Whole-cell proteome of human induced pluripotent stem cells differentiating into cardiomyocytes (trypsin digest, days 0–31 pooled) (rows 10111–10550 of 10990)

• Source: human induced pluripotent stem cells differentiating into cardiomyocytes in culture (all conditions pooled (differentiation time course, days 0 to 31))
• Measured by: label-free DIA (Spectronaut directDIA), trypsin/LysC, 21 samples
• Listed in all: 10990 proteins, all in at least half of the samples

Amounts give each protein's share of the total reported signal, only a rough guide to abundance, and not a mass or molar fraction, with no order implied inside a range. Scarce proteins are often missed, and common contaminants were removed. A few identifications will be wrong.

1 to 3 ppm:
• A0A2R8Y3M9 (Group XIIA secretory phospholipase A2)
• ABHD3 [Q8WU67]
• ACAP1 [Q15027]
• ADAM12 [O43184]
• ADAM23 [O75077]
• ADAT2 [Q7Z6V5]
• ADCK2 [Q7Z695]
• ADCY3 [O60266]
• ADCY7 [P51828]
• ADGRE5 [P48960]
• AEN [Q8WTP8]
• ALPG [P10696]
• AMD1 [P17707]
• ANGPT2 [O15123]
• AREL1 [A0A7P0T811]
• ARG1 [P05089]
• ARHGAP22 [Q7Z5H3]
• ARHGEF6 [Q15052]
• ARL13B [Q3SXY8]
• ARRDC3 [Q96B67]
• ASXL1 [A0A2R8Y5U1]
• ATPSCKMT [Q6P4H8]
• AURKC [Q9UQB9]
• BACE2 [Q9Y5Z0]
• BARX1 [Q9HBU1]
• BMP10 [O95393]
• BTBD9 [Q96Q07]
• C2orf42 [Q9NWW7]
• C3orf18 [Q9UK00]
• C4orf33 [Q8N1A6]
• C4orf46 [Q504U0]
• C9orf85 [Q96MD7]
• CAMKK1 [Q8N5S9]
• CARD8 [Q9Y2G2]
• CASP10 [Q92851]
• CCDC32 [Q9BV29]
• CCDC74A/CCDC74B [Q96AQ1]
• CCSER2 [Q9H7U1]
• CD248 [Q9HCU0]
• CDH10 [Q9Y6N8]
• CDH17 [Q12864]
• CEACAM1 [P13688]
• CEFIP [Q711Q0]
• CGREF1 [Q99674]
• CHRNA5 [P30532]
• CILK1 [Q9UPZ9]
• CLDN1 [O95832]
• CLDN10 [P78369]
• CLDN11 [O75508]
• CLEC11A [Q9Y240]
• CLMP [Q9H6B4]
• CLOCK [O15516]
• CMTR2 [A0AAG2UX58]
• COL11A2 [P13942]
• CPLANE1 [Q9H799]
• CR1L [Q2VPA4]
• CSMD2 [Q7Z408]
• CTF1 [Q16619]
• CXCR4 [P61073]
• DBNDD1 [Q9H9R9]
• DCLRE1B [Q9H816]
• DEPDC1 [Q5TB30]
• DET1 [Q7L5Y6]
• DGKI [O75912]
• DISC1 [Q9NRI5]
• DOCK8 [Q8NF50]
• DPF3 [Q92784]
• DPYS [Q14117]
• DRAXIN [Q8NBI3]
• DTX4 [Q9Y2E6]
• DYRK2 [Q92630]
• E2F8 [A0AVK6]
• E9PBE3 (BBSome complex member BBS5)
• ELL2 [O00472]
• EMID1 [Q96A84]
• ENC1 [O14682]
• ENOX2 [Q16206]
• ENST00000325349_12 [ENST00000325349_12_12:16990972-16991254:]
• ENST00000429254_7 [ENST00000429254_7_7:101300826-101301213:]
• ENST00000562172_16 [ENST00000562172_16_16:68645310-68646083:]
• ENTPD7 [Q9NQZ7]
• ETV5 [P41161]
• EXOC3L2 [Q2M3D2]
• FAM200A [Q8TCP9]
• FBXW5 [Q969U6]
• FBXW7 [Q969H0]
• FGFR4 [P22455]
• FKTN [O75072]
• FMO4 [P31512]
• FOXC2 [Q99958]
• FOXF1 [Q12946]
• FOXO4 [P98177]
• FUT10 [Q6P4F1]
• GABRA5 [P31644]
• GALNT14 [Q96FL9]
• GAS2L1 [A0A5E8]
• GLIS2 [Q9BZE0]
• GPRASP3 [Q6PI77]
• GPSM2 [P81274]
• GRB14 [Q14449]
• GRID2IP [A4D2P6]
• GRIK3 [Q13003]
• GTF3A [Q92664]
• GUCY1B1 [Q02153]
• H2AC4/H2AC25 [P04908]
• HAND1 [O96004]
• HECA [Q9UBI9]
• HEY2 [Q9UBP5]
• HHATL [Q9HCP6]
• HMGCS2 [P54868]
• HPS1 [Q92902]
• HSD11B1L [Q7Z5J1]
• HSD3B7 [Q9H2F3]
• HYLS1 [Q96M11]
• IDNK [Q5T6J7]
• IDO1 [P14902]
• IQCC [Q4KMZ1]
• IQCJ-SCHIP1/SCHIP1 [B3KU38]
• IRAK1 [P51617]
• IRF7 [Q92985]
• IRX4 [P78413]
• ISLR2 [Q6UXK2]
• ITGB8 [P26012]
• ITPKA [P23677]
• ITPRIPL1 [Q6GPH6]
• JPH3 [Q8WXH2]
• KATNBL1 [Q9H079]
• KCNG1 [Q9UIX4]
• KCP [A0A087WVT8]
• KCTD17 [Q8N5Z5]
• KCTD20 [Q7Z5Y7]
• KDM4D [Q6B0I6]
• KIAA0040 [Q15053]
• KIAA1328 [Q86T90]
• KIF16B [A0A1B0GVS8]
• KIF17 [Q9P2E2]
• KLHDC10 [Q6PID8]
• KLHL20 [Q9Y2M5]
• KLHL21 [Q9UJP4]
• KMT2E [Q8IZD2]
• LDLRAD3 [Q86YD5]
• LY6H [O94772]
• LYPD6 [Q86Y78]
• MAFK [O60675]
• MAGEF1 [Q9HAY2]
• MAML3 [Q96JK9]
• MATN3 [O15232]
• METTL22 [Q9BUU2]
• MFSD9 [Q8NBP5]
• MLXIPL [Q9NP71]
• MON1A [Q86VX9]
• MOSPD1 [Q9UJG1]
• MPC1 [Q9Y5U8]
• MYO9A [B2RTY4]
• NACC2 [Q96BF6]
• NEDD9 [Q14511]
• NIBAN1 [Q9BZQ8]
• NIPA2 [Q8N8Q9]
• NLK [Q9UBE8]
• NPHP4 [O75161]
• NPR1 [P16066]
• NR3C1 [P04150]
• NT5E [P21589]
• NUDT7 [P0C024]
• NXPH4 [O95158]
• ODAD2 [Q5T2S8]
• ODAD4 [Q96NG3]
• OSBPL6 [Q9BZF3]
• OTUD3 [Q5T2D3]
• PACRGL [Q8N7B6]
• PAK6 [Q9NQU5]
• PALM2AKAP2 [C9JA33]
• PAMR1 [Q6UXH9]
• PAX5 [Q02548]
• PCDH18 [Q9HCL0]
• PCDHB10 [Q9UN67]
• PCDHB13 [Q9Y5F0]
• PDE10A [Q9Y233]
• PDZD4 [Q76G19]
• PDZK1 [Q5T2W1]
• PELI1 [Q96FA3]
• PEX2 [P28328]
• PEX7 [O00628]
• PGBD5 [Q8N414]
• PGF [P49763]
• PHEX [P78562]
• PKIA [P61925]
• PLXNC1 [O60486]
• PNMA3 [Q9UL41]
• POMC [P01189]
• PPARD [Q03181]
• PPP1R15B [Q5SWA1]
• PPP4R4 [Q6NUP7]
• PRELID3B [Q9Y3B1]
• PRIMPOL [Q96LW4]
• PRR14 [Q9BWN1]
• PRRG1 [O14668]
• PRXL2C [Q7RTV5]
• PSENEN [Q9NZ42]
• PSTPIP2 [Q9H939]
• PTH1R [Q03431]
• PYROXD1 [Q8WU10]
• RBL2 [Q08999]
• RBM48 [Q5RL73]
• RBP7 [Q96R05]
• REPS2 [Q8NFH8]
• REV1 [Q9UBZ9]
• RFNG [Q9Y644]
• RFTN2 [Q52LD8]
• RIMS4 [Q9H426]
• RITA1 [Q96K30]
• RNF228 [A0A7I2V3R4]
• RNF6 [Q9Y252]
• RPS6KA6 [Q9UK32]
• RRAD [P55042]
• RTP1 [P59025]
• RUBCN [Q92622]
• RUSC2 [Q8N2Y8]
• RWDD3 [Q9Y3V2]
• RXYLT1 [Q9Y2B1]
• SAMD11 [A0A087WU74]
• SARM1 [Q6SZW1]
• SBNO2 [Q9Y2G9]
• SEL1L3 [Q68CR1]
• SERPINF1 [P36955]
• SETDB2 [Q96T68]
• SHANK3 [Q9BYB0]
• SHISAL2B [A6NKW6]
• SHQ1 [Q6PI26]
• SHROOM1 [Q2M3G4]
• SHROOM4 [Q9ULL8]
• SLC16A7 [O60669]
• SLC22A23 [A1A5C7]
• SLC25A35 [Q3KQZ1]
• SLC25A39 [K7EMW3]
• SLC25A53 [Q5H9E4]
• SLC2A12 [Q8TD20]
• SLC35A1 [P78382]
• SLC35D2 [Q76EJ3]
• SLC43A2 [Q8N370]
• SLC45A4 [Q5BKX6]
• SLC8A2 [Q9UPR5]
• SLCO4A1 [Q96BD0]
• SMIM7 [Q9BQ49]
• SNURF [Q9Y675]
• SOCS1 [O15524]
• SORCS2 [Q96PQ0]
• SOWAHD [A6NJG2]
• SOX21 [Q9Y651]
• SPOP [O43791]
• SPSB4 [Q96A44]
• SQOR [Q9Y6N5]
• ST6GAL2 [Q96JF0]
• ST8SIA4 [Q92187]
• STARD13 [Q9Y3M8]
• STK17A [Q9UEE5]
• SULF1 [Q8IWU6]
• SYNGAP1 [Q96PV0]
• SYP [P08247]
• TBC1D12 [O60347]
• TBC1D14 [Q9P2M4]
• TBCCD1 [Q9NVR7]
• TBR1 [Q16650]
• TBRG1 [Q3YBR2]
• TBX5 [Q99593]
• TCEAL2 [Q9H3H9]
• TCEAL9 [Q9UHQ7]
• TEN1 [Q86WV5]
• TENT4A [Q5XG87]
• TET3 [O43151]
• TGFBR3 [Q03167]
• THBD [P07204]
• THSD7A [Q9UPZ6]
• TIAM2 [Q8IVF5]
• TIMP2 [P16035]
• TLNRD1 [Q9H1K6]
• TMC4 [Q7Z404]
• TMCC2 [O75069]
• TMEM169 [Q96HH4]
• TMEM184B [A0A0J9YYJ3]
• TMEM186 [Q96B77]
• TMEM198 [Q66K66]
• TMEM59L [Q9UK28]
• TMEM62 [Q0P6H9]
• TMOD2 [Q9NZR1]
• TMTC2 [Q8N394]
• TRABD2B [A6NFA1]
• TRAIP [Q9BWF2]
• TRANK1 [A0A2R8YEM9]
• TRH [P20396]
• TRIM35 [Q9UPQ4]
• TRIM44 [Q96DX7]
• TRIM45 [Q9H8W5]
• TRIM72 [Q6ZMU5]
• TSPYL2 [Q9H2G4]
• TTBK2 [Q6IQ55]
• TUBE1 [Q9UJT0]
• UBXN2A [P68543]
• USH2A [O75445]
• VEGFB [P49765]
• VPS9D1 [Q9Y2B5]
• VSTM2L [Q96N03]
• WNT3A [P56704]
• WNT4 [P56705]
• YAE1 [Q9NRH1]
• ZBED6 [P86452]
• ZBTB26 [Q9HCK0]
• ZBTB37 [Q5TC79]
• ZBTB5 [O15062]
• ZBTB8A [Q96BR9]
• ZCCHC2 [Q9C0B9]
• ZFP30 [Q9Y2G7]
• ZKSCAN5 [Q9Y2L8]
• ZMYM5 [Q9UJ78]
• ZNF133 [P52736]
• ZNF16 [P17020]
• ZNF235 [Q14590]
• ZNF253 [O75346]
• ZNF268 [Q14587]
• ZNF322 [Q6U7Q0]
• ZNF337 [Q9Y3M9]
• ZNF34 [Q8IZ26]
• ZNF354A [O60765]
• ZNF419 [Q96HQ0]
• ZNF426 [Q9BUY5]
• ZNF449 [Q6P9G9]
• ZNF467 [Q7Z7K2]
• ZNF486 [Q96H40]
• ZNF506 [Q5JVG8]
• ZNF557 [Q8N988]
• ZNF567 [Q8N184]
• ZNF605 [Q86T29]
• ZNF653 [Q96CK0]
• ZNF658 [Q5TYW1]
• ZNF678 [Q5SXM1]
• ZNF70 [Q9UC06]
• ZNF701 [Q9NV72]
• ZNF707 [Q96C28]
• ZNF721 [Q8TF20]
• ZNF74 [Q16587]
• ZNF766 [G3XAE0]
• ZNF77 [Q15935]
• ZNF837 [Q96EG3]
• ZNF875 [P10072]
• ZNF878 [C9JN71]
• ZNF892 [A0A087WUV0]
• ZNF92 [Q03936]
• ZNRF3 [Q9ULT6]
• ZSCAN20 [P17040]
• ZSCAN23 [Q3MJ62]
• ZSWIM6 [Q9HCJ5]
• ZSWIM7 [Q19AV6]

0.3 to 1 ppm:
• ABLIM2 [Q6H8Q1]
• AFAP1L2 [Q8N4X5]
• ARHGEF4 [E7EV07]
• ARSI [Q5FYB1]
• BCAS4 [Q8TDM0]
• BTBD8 [E9PEZ5]
• C2orf15 [Q8WU43]
• CA4 [P22748]
• CDNF [Q49AH0]
• CPLANE2 [Q9BU20]
• CPNE7 [Q9UBL6]
• DCLRE1A [Q6PJP8]
• DCLRE1C [Q96SD1]
• ENG [A0AAQ5BHC4]
• EPS8L1 [Q8TE68]
• ERCC6L2 [Q5T890]
• ETS1 [P14921]
• EXD3 [Q8N9H8]
• FABP7 [O15540]
• FAM200C [Q8IZ13]
• FAS [P25445]
• FBXO9 [Q9UK97]
• FNDC10 [F2Z333]
• FOXM1 [Q08050]
• GAL3ST4 [Q96RP7]
• GFRA2 [O00451]
• GLI1 [P08151]
• GLYATL1 [Q969I3]
• GLYCTK [A0A0C4DGA0]
• GNB3 [P16520]
• GPR137 [Q96N19]
• GUCY1A1 [Q02108]
• HCFC2 [Q9Y5Z7]
• HELQ [Q8TDG4]
• HSD17B14 [Q9BPX1]
• ICAM5 [Q9UMF0]
• IGSF9 [Q9P2J2]
• IL17D [Q8TAD2]
• INPP5J [Q15735]
• IRX1 [P78414]
• KCNJ8 [Q15842]
• KDELR3 [O43731]
• LYRM9 [A8MSI8]
• LYSMD4 [Q5XG99]
• MN1 [Q10571]
• MSX1 [P28360]
• NEIL1 [Q96FI4]
• NETO2 [Q8NC67]
• NRG1 [Q02297]
• PAK3 [O75914]
• PARP8 [Q8N3A8]
• PCDH20 [Q8N6Y1]
• PCNX1 [Q96RV3]
• PITPNM2 [Q9BZ72]
• PLA2G12B [Q9BX93]
• PPP1R16B [Q96T49]
• PTCH1 [Q13635]
• RAD52 [P43351]
• RASL12 [Q9NYN1]
• RET [P07949]
• RIN1 [Q13671]
• RNF217 [Q8TC41]
• RPP21 [A0A0G2JIT5]
• RTL5 [Q5HYW3]
• RXRG [P48443]
• SELENOP [P49908]
• SEPTIN1 [Q8WYJ6]
• SH3RF2 [Q8TEC5]
• SIX1 [Q15475]
• SLC25A18 [Q9H1K4]
• SLC2A4RG [Q9NR83]
• SLC40A1 [Q9NP59]
• STIMATE-MUSTN1 [A8MSY1]
• TBC1D8B [Q0IIM8]
• TBKBP1 [A7MCY6]
• TBX6 [O95947]
• TDRD7 [Q8NHU6]
• TNFRSF10A [O00220]
• TRIM46 [Q7Z4K8]
• XKR5 [Q6UX68]
• ZFP42 [Q96MM3]
• ZNF277 [Q9NRM2]
• ZNF282 [Q9UDV7]
• ZNF430 [Q9H8G1]
• ZNF468 [Q5VIY5]
• ZNF568 [Q3ZCX4]
• ZNF576 [Q9H609]
• ZSCAN30 [Q86W11]